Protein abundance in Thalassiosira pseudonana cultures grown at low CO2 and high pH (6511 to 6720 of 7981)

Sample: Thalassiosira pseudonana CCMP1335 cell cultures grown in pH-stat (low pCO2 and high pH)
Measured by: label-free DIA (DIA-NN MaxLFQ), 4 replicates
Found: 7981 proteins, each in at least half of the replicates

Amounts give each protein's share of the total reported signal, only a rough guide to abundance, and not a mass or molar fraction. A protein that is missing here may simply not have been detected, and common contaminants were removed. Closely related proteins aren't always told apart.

HSF-type DNA-binding domain-containing protein (THAPSDRAFT_23802) — 2 ppm
N-acetylglucosamine-6-phosphate deacetylase (THAPSDRAFT_37041) — 2 ppm
Uncharacterized protein (THAPSDRAFT_22244) — 2 ppm
PDZ domain-containing protein (THAPSDRAFT_24401) — 2 ppm
RRM domain-containing protein (THAPSDRAFT_19623) — 2 ppm
tRNA-5-taurinomethyluridine 2-sulfurtransferase (THAPSDRAFT_269988) — 2 ppm
CS domain-containing protein (THAPS_35685) — 2 ppm
D-lactate dehydrogenase (cytochrome) (THAPSDRAFT_35764) — 2 ppm
Crossover junction endonuclease MUS81 (THAPSDRAFT_1732) — 2 ppm
FAD-dependent oxidoreductase domain-containing protein 1 (THAPSDRAFT_264439) — 2 ppm
Calcineurin-like phosphoesterase domain-containing protein (THAPSDRAFT_268671) — 2 ppm
Ataxin-10 domain-containing protein (THAPSDRAFT_4896) — 2 ppm, found in 3 of 4
Kinesin-like protein (THAPSDRAFT_37398) — 2 ppm
Protein kinase domain-containing protein (THAPSDRAFT_14490) — 2 ppm
PHD-type domain-containing protein (ZFP15) — 2 ppm
MYB DNA binding protein/ transcription factor-like protein (MYB14) — 2 ppm
Uncharacterized protein (THAPSDRAFT_8836) — 2 ppm
Phospholipid/glycerol acyltransferase domain-containing protein (THAPSDRAFT_24714) — 2 ppm
Pentacotripeptide-repeat region of PRORP domain-containing protein (THAPSDRAFT_3840) — 2 ppm
Uncharacterized protein (THAPSDRAFT_1724) — 2 ppm
Helicase-associated domain-containing protein (THAPSDRAFT_32486) — 2 ppm
Uncharacterized protein (THAPSDRAFT_2635) — 2 ppm
lipoyl(octanoyl) transferase (lipB_2) — 2 ppm
Uncharacterized protein (THAPSDRAFT_bd661) — 2 ppm
Protein kinase domain-containing protein (THAPSDRAFT_11180) — 2 ppm
CDP-diacylglycerol--glycerol-3-phosphate 1-phosphatidyltransferase (THAPSDRAFT_37097) — 2 ppm
PI31 proteasome regulator N-terminal domain-containing protein (THAPSDRAFT_24460) — 2 ppm
Uncharacterized protein (THAPSDRAFT_23729) — 2 ppm
Uncharacterized protein (THAPSDRAFT_21558) — 2 ppm
Uncharacterized protein (THAPSDRAFT_1079) — 2 ppm
Uncharacterized protein (THAPSDRAFT_20978) — 2 ppm
Aldo-keto oxidoreductase (THAPSDRAFT_261802) — 2 ppm
Uncharacterized protein (THAPSDRAFT_bd1062) — 2 ppm
Uncharacterized protein (THAPSDRAFT_22180) — 2 ppm
ABC transporter (THAPSDRAFT_263349) — 2 ppm
Uncharacterized protein (THAPSDRAFT_25164) — 2 ppm
Uncharacterized protein (THAPSDRAFT_25860) — 2 ppm
Protein kinase domain-containing protein (THAPSDRAFT_33955) — 2 ppm
Aminoglycoside phosphotransferase domain-containing protein (THAPSDRAFT_21303) — 2 ppm
Pentacotripeptide-repeat region of PRORP domain-containing protein (THAPSDRAFT_1408) — 2 ppm
AAA+ ATPase domain-containing protein (THAPSDRAFT_31575) — 2 ppm
Uncharacterized protein (THAPSDRAFT_21698) — 2 ppm
Major facilitator superfamily (MFS) profile domain-containing protein (THAPSDRAFT_9479) — 2 ppm
Uncharacterized protein (THAPSDRAFT_3038) — 2 ppm
non-specific serine/threonine protein kinase (THAPSDRAFT_264827) — 2 ppm
Uncharacterized protein (THAPSDRAFT_20754) — 2 ppm
Uncharacterized protein (THAPSDRAFT_20747) — 2 ppm
Glycosyltransferase 61 catalytic domain-containing protein (THAPSDRAFT_9174) — 1.9 ppm
tRNA (guanine(9)-N(1))-methyltransferase (THAPSDRAFT_23246) — 1.9 ppm
Uncharacterized protein (THAPSDRAFT_24077) — 1.9 ppm
2Fe-2S ferredoxin-type domain-containing protein (THAPSDRAFT_1450) — 1.9 ppm
Tim23-like protein (THAPSDRAFT_264768) — 1.9 ppm
WRKY19-like zinc finger domain-containing protein (THAPSDRAFT_268581) — 1.9 ppm
Uncharacterized protein (THAPSDRAFT_21655) — 1.9 ppm
Pseudouridine synthase RsuA/RluA-like domain-containing protein (THAPSDRAFT_5216) — 1.9 ppm
UBC core domain-containing protein (THAPSDRAFT_36501) — 1.9 ppm
Uncharacterized protein (THAPSDRAFT_10550) — 1.9 ppm
Uncharacterized protein (THAPSDRAFT_21307) — 1.9 ppm
Major facilitator superfamily (MFS) profile domain-containing protein (THAPSDRAFT_22186) — 1.9 ppm
Uncharacterized protein (THAPSDRAFT_bd1871) — 1.9 ppm
Helicase-associated domain-containing protein (THAPSDRAFT_5728) — 1.9 ppm
Uncharacterized protein (THAPSDRAFT_942) — 1.9 ppm
Cytochrome P450 (THAPSDRAFT_264647) — 1.9 ppm
PhoD-like phosphatase metallophosphatase domain-containing protein (THAPSDRAFT_25541) — 1.9 ppm
Pentacotripeptide-repeat region of PRORP domain-containing protein (THAPSDRAFT_bd1069) — 1.9 ppm
Uncharacterized protein (THAPSDRAFT_3804) — 1.9 ppm
Alpha/beta hydrolase fold-3 domain-containing protein (THAPSDRAFT_3052) — 1.9 ppm
Uncharacterized protein (THAPSDRAFT_3136) — 1.9 ppm
Calcineurin-like phosphoesterase domain-containing protein (THAPSDRAFT_11208) — 1.9 ppm
ABC1 atypical kinase-like domain-containing protein (THAPSDRAFT_8149) — 1.9 ppm
PNPLA domain-containing protein (THAPSDRAFT_9458) — 1.9 ppm
RNA-dependent RNA polymerase (THAPSDRAFT_22277) — 1.9 ppm
C2H2-type domain-containing protein (THAPSDRAFT_22727) — 1.9 ppm
Uncharacterized protein (THAPSDRAFT_21477) — 1.9 ppm
Bromo domain-containing protein (THAPSDRAFT_23259) — 1.9 ppm
F-box domain-containing protein (THAPSDRAFT_2698) — 1.9 ppm
Phosducin domain-containing protein (THAPSDRAFT_2831) — 1.9 ppm
Uncharacterized protein (THAPS_25315) — 1.9 ppm
Microtubule associated protein (THAPSDRAFT_7586) — 1.9 ppm
Cyclodeaminase/cyclohydrolase domain-containing protein (THAPSDRAFT_24746) — 1.9 ppm
Uncharacterized protein (THAPSDRAFT_22426) — 1.9 ppm
Rhodanese domain-containing protein (THAPSDRAFT_261602) — 1.9 ppm
RED-like N-terminal domain-containing protein (THAPS_38180) — 1.9 ppm
AB hydrolase-1 domain-containing protein (THAPSDRAFT_4760) — 1.9 ppm
Uncharacterized protein (THAPSDRAFT_25031) — 1.9 ppm
J domain-containing protein (THAPSDRAFT_11164) — 1.9 ppm
Uncharacterized protein (THAPSDRAFT_5692) — 1.9 ppm
Pseudouridine synthase RsuA/RluA-like domain-containing protein (THAPSDRAFT_23202) — 1.9 ppm
Cyclic nucleotide-binding domain-containing protein (THAPSDRAFT_36213) — 1.9 ppm
rhomboid protease (THAPSDRAFT_20838) — 1.9 ppm
Methyltransferase domain-containing protein (THAPSDRAFT_5318) — 1.9 ppm
RCK N-terminal domain-containing protein (THAPSDRAFT_41690) — 1.9 ppm
Rhodanese domain-containing protein (THAPSDRAFT_268136) — 1.9 ppm
Amino acid/polyamine transporter (THAPSDRAFT_262936) — 1.9 ppm
3'-5' exonuclease domain-containing protein (THAPSDRAFT_4288) — 1.9 ppm
Inorganic polyphosphate/ATP-NAD kinase (THAPSDRAFT_34851) — 1.9 ppm
Uncharacterized protein (THAPSDRAFT_7740) — 1.9 ppm
Probable citrate lyase beta chain (THAPSDRAFT_263344) — 1.9 ppm
Uncharacterized protein (THAPSDRAFT_22721) — 1.9 ppm
Enoyl-CoA hydratase domain-containing protein 3, mitochondrial (THAPSDRAFT_32944) — 1.9 ppm
Nudix hydrolase domain-containing protein (THAPSDRAFT_5807) — 1.9 ppm
Tr-type G domain-containing protein (THAPSDRAFT_31665) — 1.9 ppm
peptide-methionine (S)-S-oxide reductase (PMSR1) — 1.9 ppm
NAD-dependent epimerase/dehydratase domain-containing protein (THAPSDRAFT_23904) — 1.9 ppm
DUF6824 domain-containing protein (THAPSDRAFT_21389) — 1.8 ppm
Fe2OG dioxygenase domain-containing protein (THAPSDRAFT_20689) — 1.8 ppm
Chitin-binding type-1 domain-containing protein (THAPSDRAFT_21463) — 1.8 ppm
Protein ENHANCED DISEASE RESISTANCE 2 C-terminal domain-containing protein (THAPSDRAFT_2742) — 1.8 ppm
Uncharacterized protein (THAPSDRAFT_22355) — 1.8 ppm
Uncharacterized protein (THAPSDRAFT_4570) — 1.8 ppm
Phosphatidylinositol-specific phospholipase C X domain-containing protein (THAPSDRAFT_23896) — 1.8 ppm
PDZ domain-containing protein (THAPSDRAFT_21807) — 1.8 ppm
PDZ domain-containing protein (THAPSDRAFT_2211) — 1.8 ppm
Chitin-binding type-2 domain-containing protein (THAPSDRAFT_22908) — 1.8 ppm
UBA domain-containing protein (THAPSDRAFT_22796) — 1.8 ppm
Mitochondrial carrier protein (THAPSDRAFT_33056) — 1.8 ppm
Uncharacterized protein (THAPSDRAFT_23976) — 1.8 ppm
HMG box domain-containing protein (THAPS_23446) — 1.8 ppm
Uncharacterized protein (THAPS_10964) — 1.8 ppm
Uracil-DNA glycosylase (UNG) — 1.8 ppm
RING-type domain-containing protein (THAPSDRAFT_11876) — 1.8 ppm, found in 3 of 4
Peptide-methionine (R)-S-oxide reductase (THAPSDRAFT_31747) — 1.8 ppm
Methyltransferase type 11 domain-containing protein (THAPSDRAFT_3354) — 1.8 ppm
Uncharacterized protein (THAPSDRAFT_23209) — 1.8 ppm
Sulfotransferase domain-containing protein (THAPSDRAFT_23825) — 1.8 ppm
CAAX prenyl protease 2/Lysostaphin resistance protein A-like domain-containing protein (THAPSDRAFT_1366) — 1.8 ppm
MsrB domain-containing protein (THAPSDRAFT_33576) — 1.8 ppm
Ribonuclease (THAPSDRAFT_7542) — 1.8 ppm
EF-hand domain-containing protein (THAPSDRAFT_2666) — 1.8 ppm
monogalactosyldiacylglycerol synthase (THAPSDRAFT_264013) — 1.8 ppm
Spore protein YkvP/CgeB glycosyl transferase-like domain-containing protein (THAPSDRAFT_8303) — 1.8 ppm
Phosphoglycerate mutase (THAPSDRAFT_263035) — 1.8 ppm
Uncharacterized protein (THAPS_6735) — 1.8 ppm, found in 2 of 4
Uncharacterized protein (THAPSDRAFT_21607) — 1.8 ppm
Uncharacterized protein (THAPSDRAFT_24101) — 1.8 ppm
Cytochrome b5 heme-binding domain-containing protein (THAPSDRAFT_30887) — 1.8 ppm
Nudix hydrolase domain-containing protein (THAPSDRAFT_6258) — 1.8 ppm
phosphatidylinositol 3-kinase (THAPSDRAFT_36937) — 1.8 ppm
Uncharacterized protein (THAPSDRAFT_21891) — 1.8 ppm
Fungal lipase-type domain-containing protein (THAPSDRAFT_25891) — 1.8 ppm
Uncharacterized protein (THAPSDRAFT_bd1849) — 1.8 ppm
Calcineurin-like phosphoesterase domain-containing protein (THAPSDRAFT_22041) — 1.8 ppm
Methyltransferase type 11 domain-containing protein (THAPSDRAFT_22816) — 1.8 ppm
Aldo-keto oxidoreductase (THAPSDRAFT_40021) — 1.8 ppm
Uncharacterized protein (THAPSDRAFT_20682) — 1.8 ppm
Uncharacterized protein (THAPSDRAFT_4403) — 1.8 ppm
Uncharacterized protein (THAPSDRAFT_10271) — 1.8 ppm
SET domain-containing protein (THAPS_7029) — 1.8 ppm
F-box domain-containing protein (THAPSDRAFT_24115) — 1.8 ppm, found in 3 of 4
Uncharacterized protein (THAPSDRAFT_11478) — 1.8 ppm
J domain-containing protein (THAPSDRAFT_30854) — 1.8 ppm, found in 3 of 4
HhH-GPD domain-containing protein (THAPSDRAFT_31979) — 1.8 ppm
Formamidopyrimidine-DNA glycosylase catalytic domain-containing protein (THAPSDRAFT_24744) — 1.8 ppm
Glutamate decarboxylase (THAPSDRAFT_14772) — 1.8 ppm
Chromo domain-containing protein (THAPS_23560) — 1.8 ppm
RPC25,-like protein to dna-directed RNA polymerase III 25 kDa polypeptide (RPC25) — 1.8 ppm
Dual-specificity tyrosine-phosphorylation regulated kinase 1a-like protein (THAPSDRAFT_264854) — 1.8 ppm
Uncharacterized protein (THAPSDRAFT_18407) — 1.8 ppm
Uncharacterized protein (THAPSDRAFT_24213) — 1.8 ppm
Uncharacterized protein (THAPSDRAFT_11492) — 1.7 ppm
Methyltransferase type 11 domain-containing protein (THAPSDRAFT_21311) — 1.7 ppm
N-acetylgalactosaminide beta-1,3-galactosyltransferase (THAPSDRAFT_5034) — 1.7 ppm
Rhodanese domain-containing protein (THAPSDRAFT_1628) — 1.7 ppm
Uncharacterized protein (THAPSDRAFT_25620) — 1.7 ppm
Uncharacterized protein (THAPSDRAFT_261863) — 1.7 ppm
Uncharacterized protein (THAPSDRAFT_22802) — 1.7 ppm
Uncharacterized protein (THAPS_6726) — 1.7 ppm
Guanyl nucleotide exchange factor (THAPSDRAFT_261255) — 1.7 ppm
Copper transporter, ATP dependent (THAPSDRAFT_264357) — 1.7 ppm
U1-type domain-containing protein (THAPSDRAFT_22045) — 1.7 ppm
Uncharacterized protein (THAPSDRAFT_4824) — 1.7 ppm
Amino acid/polyamine transporter (THAPSDRAFT_262016) — 1.7 ppm
Protein kinase domain-containing protein (THAPSDRAFT_8879) — 1.7 ppm
DUF6824 domain-containing protein (THAPSDRAFT_21392) — 1.7 ppm
J domain-containing protein (THAPSDRAFT_34476) — 1.7 ppm
Glycerol kinase (THAPSDRAFT_2133) — 1.7 ppm
NADP-dependent oxidoreductase domain-containing protein (THAPSDRAFT_16612) — 1.7 ppm
Uncharacterized protein (THAPSDRAFT_4919) — 1.7 ppm
Elongator complex protein 4 (THAPSDRAFT_5796) — 1.7 ppm
CLASP N-terminal domain-containing protein (THAPSDRAFT_8035) — 1.7 ppm
Uncharacterized protein (THAPSDRAFT_7545) — 1.7 ppm
Adp-ribosylation factor-related protein (THAPSDRAFT_268619) — 1.7 ppm
Phosphoglycerate mutase-like protein (THAPSDRAFT_7540) — 1.7 ppm
RNA polymerase II assembly factor Rtp1 C-terminal domain-containing protein (THAPSDRAFT_25065) — 1.7 ppm
Uncharacterized protein (THAPSDRAFT_3204) — 1.7 ppm
Calpain catalytic domain-containing protein (THAPSDRAFT_21893) — 1.7 ppm
N-acetylgalactosaminide beta-1,3-galactosyltransferase (THAPSDRAFT_10047) — 1.7 ppm
Uncharacterized protein (THAPSDRAFT_9124) — 1.7 ppm
Chitin-binding type-2 domain-containing protein (THAPS_269264) — 1.7 ppm
EXS domain-containing protein (THAPSDRAFT_11455) — 1.7 ppm
RNA exonuclease 4 (THAPS_7123) — 1.7 ppm
Methyltransferase domain-containing protein (THAPSDRAFT_2569) — 1.7 ppm
Uncharacterized protein (THAPS_6686) — 1.7 ppm
Uncharacterized protein (THAPSDRAFT_24118) — 1.7 ppm
Uncharacterized protein (THAPSDRAFT_20975) — 1.7 ppm
Uncharacterized protein (THAPSDRAFT_1676) — 1.7 ppm
Diacylglycerol kinase (DGK) — 1.7 ppm
SBF1/SBF2 domain-containing protein (THAPSDRAFT_7440) — 1.7 ppm
Uncharacterized protein (THAPSDRAFT_1692) — 1.7 ppm
Proteasome alpha-type subunits domain-containing protein (THAPS_6655) — 1.7 ppm
Protein kinase domain-containing protein (THAPSDRAFT_25512) — 1.7 ppm
Methyltransferase type 12 domain-containing protein (THAPSDRAFT_21163) — 1.7 ppm
Uncharacterized protein (THAPSDRAFT_23253) — 1.7 ppm
Uncharacterized protein (THAPSDRAFT_23658) — 1.7 ppm
Origin recognition complex subunit 1 (THAPSDRAFT_263879) — 1.7 ppm
Uncharacterized protein (THAPSDRAFT_22097) — 1.7 ppm
Uncharacterized protein (THAPSDRAFT_951) — 1.7 ppm
DUF6824 domain-containing protein (THAPSDRAFT_3781) — 1.7 ppm
Ubiquitin-like protease family profile domain-containing protein (THAPSDRAFT_25854) — 1.6 ppm
Aurora kinase (THAPSDRAFT_bd1173) — 1.6 ppm